## Obp99b – General odorant-binding protein 99b in Drosophila melanogaster

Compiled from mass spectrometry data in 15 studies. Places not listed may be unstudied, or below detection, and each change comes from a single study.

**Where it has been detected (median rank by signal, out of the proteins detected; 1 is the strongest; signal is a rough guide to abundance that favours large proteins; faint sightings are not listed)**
• prepupa; rank 8 of 6900 (1 study)
• larva; rank 76 of 5100 (2 studies, 68 to 84)
• flight muscle; rank 120 of 2200 (1 study)
• testis; rank 410 of 5700 (1 study)
• head; rank 380 of 4600 (4 studies, 250 to 540)
• whole body; rank 520 of 3100 (3 studies, 180 to 640)
• preblastoderm embryo extract; rank 1500 of 2500 (1 study)

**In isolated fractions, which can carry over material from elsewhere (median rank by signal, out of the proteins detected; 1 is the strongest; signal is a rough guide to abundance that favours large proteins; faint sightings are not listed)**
• brain, mitochondria; rank 320 of 2000 (1 study)

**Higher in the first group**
• indirect flight muscles of adult Drosophila melanogaster | salm knockdown vs wild type | 3.5x (n=2)

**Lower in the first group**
• dissected guts of adult male Drosophila melanogaster | P. entomophila infection (16 h) vs uninfected | 1.5x (n=5)
• whole Drosophila melanogaster flies | germ-free vs conventionally reared | 3x (n=3)

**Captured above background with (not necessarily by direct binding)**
• NeutrAvidin pull-downs of biotinylated proteins from fat body of Drosophila melanogaster larvae 6 h after wing imaginal disc ablation | Golgi Mgat2-TurboID vs cytosolic V5-TurboID labeling | 46x (n=3)
• NeutrAvidin pull-downs of biotinylated proteins from fat body of Drosophila melanogaster larvae 6 h after wing imaginal disc ablation | ER BirA*G3-ER vs cytosolic V5-TurboID labeling | 48x (n=3)
• NeutrAvidin pull-downs of biotinylated proteins from fat body of Drosophila melanogaster larvae 6 h after wing imaginal disc ablation | Golgi Mgat2-TurboID vs lacZ without TurboID | 16x (n=3)
• NeutrAvidin pull-downs of biotinylated proteins from fat body of Drosophila melanogaster larvae 0 h after wing imaginal disc ablation | Golgi Mgat2-TurboID vs cytosolic V5-TurboID labeling | 130x (n=3); this study has 4 more such comparisons
• biotinylated proteins pulled down from larval hemolymph of Drosophila melanogaster expressing a biotin ligase in the fat body | Golgi Mgat2-TurboID vs lacZ control without TurboID | 58x (n=3)
• biotinylated proteins pulled down from larval hemolymph of Drosophila melanogaster expressing a biotin ligase in the fat body | Golgi Mgat2-TurboID vs cytosolic V5-TurboID | 54x (n=3)
• biotinylated proteins pulled down from larval hemolymph of Drosophila melanogaster expressing a biotin ligase in the fat body | ER BirA*G3-ER vs lacZ control without TurboID | 39x (n=3)

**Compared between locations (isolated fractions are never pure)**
• Drosophila melanogaster | jump muscle vs flight muscle | 1.3x higher (n=2)